# SPAC13F5.05, Thioredoxin domain-containing protein C13F5.05, mitochondrial in Schizosaccharomyces pombe [O13704]

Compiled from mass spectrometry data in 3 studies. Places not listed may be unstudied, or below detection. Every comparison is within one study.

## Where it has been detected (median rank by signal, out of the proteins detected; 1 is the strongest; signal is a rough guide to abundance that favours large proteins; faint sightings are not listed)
* cultured cells: rank 1500 of 3000 (2 studies, 1400 to 1600)

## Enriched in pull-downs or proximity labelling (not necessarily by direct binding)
* GFP-CENP-A (Cnp1) pull-down vs untagged control — anti-GFP pull-downs of MNase-solubilized chromatin from fission yeast cells — 2.9× (n=4)
* Hap2-GFP pull-down vs untagged control — anti-GFP pull-downs from fission yeast cells — quantified only in Hap2-GFP bait (n=3)